# PI 39:5

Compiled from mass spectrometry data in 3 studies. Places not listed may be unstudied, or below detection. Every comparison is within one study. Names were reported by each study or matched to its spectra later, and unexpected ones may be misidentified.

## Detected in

- adrenal gland (Mus musculus) — 1 study
- kidney (Mus musculus) — 1 study
- liver (Mus musculus) — 1 study
- skeletal muscle (Mus musculus) — 1 study
- small intestine (Mus musculus) — 1 study
- adipose tissue (Mus musculus) — 1 study
- heart (Mus musculus) — 1 study

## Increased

- kidney of 8-10 week old male C57BL/6J mice; Fads2 knockout vs wild type: 1.6× (n=3)
- liver of 8-10 week old male C57BL/6J mice; Fads2 knockout vs wild type: 1.7× (n=3)